## Oryza sativa Os09g0249700 (Os09g0249700 protein)

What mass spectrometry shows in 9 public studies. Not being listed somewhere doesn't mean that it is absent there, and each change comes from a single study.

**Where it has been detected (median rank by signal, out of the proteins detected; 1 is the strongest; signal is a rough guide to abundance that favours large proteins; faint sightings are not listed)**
  seedling [rank 290 of 4200 (1 study)]
  shoot (Oryza sativa with Rhizoctonia solani) [rank 300 of 4300 (1 study)]
  shoot [rank 320 of 4300 (1 study)]
  seed [rank 410 of 6000 (1 study)]
  leaf [rank 640 of 7700 (4 studies, 390 to 1100)]
  cultured cells [rank 880 of 1900 (1 study)]

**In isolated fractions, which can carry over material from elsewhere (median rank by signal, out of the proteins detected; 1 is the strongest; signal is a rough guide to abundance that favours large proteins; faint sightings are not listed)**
  shoot, extracellular vesicles [rank 210 of 3900 (1 study)]
  shoot, extracellular vesicles (Oryza sativa with Rhizoctonia solani) [rank 230 of 3300 (1 study)]
  mature grain, starch granules [rank 220 of 1200 (1 study)]

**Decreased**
  Schizotetranychus oryzae infestation vs control — leaves of greenhouse-grown Oryza sativa cv. Nipponbare plants — 1.6× (n=3)

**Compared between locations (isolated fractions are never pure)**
  seed vs leaf — Oryza sativa — 1.5× higher (n=3)